## Rattus norvegicus Mfsd4b (Sodium-dependent glucose transporter 1)

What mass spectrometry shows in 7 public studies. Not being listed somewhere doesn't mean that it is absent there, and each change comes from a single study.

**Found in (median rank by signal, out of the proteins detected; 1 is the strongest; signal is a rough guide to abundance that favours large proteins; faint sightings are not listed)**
glomerulus | no. 320 of 6200 (1 study)
kidney tubules | no. 490 of 5900 (1 study)
kidney | no. 1000 of 4000 (6 studies, 490 to 2200)

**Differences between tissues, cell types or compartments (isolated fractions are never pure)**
Rattus norvegicus | kidney vs lung | quantified only in kidney (n=8, technical repeats)
Rattus norvegicus | lung vs kidney | quantified only in kidney (n=4)
Rattus norvegicus | testis vs kidney | quantified only in kidney (n=4)